== CELE_ZK1321.4 (PDZ domain-containing protein), Caenorhabditis elegans ==

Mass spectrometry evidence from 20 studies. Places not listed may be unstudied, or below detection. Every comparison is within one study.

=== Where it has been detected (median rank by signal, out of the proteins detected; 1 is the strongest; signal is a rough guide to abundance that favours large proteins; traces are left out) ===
  whole body; #840 of 5100 (4 studies, 560 to 1200)
  adult worm; #560 of 2100 (1 study)
  young adult; #1000 of 5200 (2 studies, 960 to 1000)
  whole organism; #880 of 3800 (7 studies, 290 to 1700)
  whole animal; #1200 of 4700 (4 studies, 730 to 1500)

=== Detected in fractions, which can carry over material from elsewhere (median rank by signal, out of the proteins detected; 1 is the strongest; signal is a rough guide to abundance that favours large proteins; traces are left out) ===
  whole animal, insoluble fraction; #460 of 3900 (1 study)

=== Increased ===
  whole L1 larvae of Caenorhabditis elegans lin-52(n771) mutants | UV-B (60 mJ/cm2, 6 h) vs mock treatment | 1.6x (n=5)
  whole adult C. elegans worms | daf-2(e1370) vs wild type, both at day 15 of adulthood | 1.7x (n=4)
  whole adult Caenorhabditis elegans worms fed E. coli HT115 | adult day 12 vs adult day 2, both control RNAi | 1.6x (n=5)

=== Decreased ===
  whole Caenorhabditis elegans worms | ufd-3 mutant vs wild type | 1.6x (n=3)
  whole adult C. elegans worms | day 15 vs day 1 of adulthood, wild type | 1.6x (n=4)

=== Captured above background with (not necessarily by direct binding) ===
  streptavidin pull-downs from whole-worm lysates of Caenorhabditis elegans | SUTU-7::TurboID pull-down vs rab-3 promoter TurboID control pull-down | quantified only in SUTU-7 TurboID (n=3)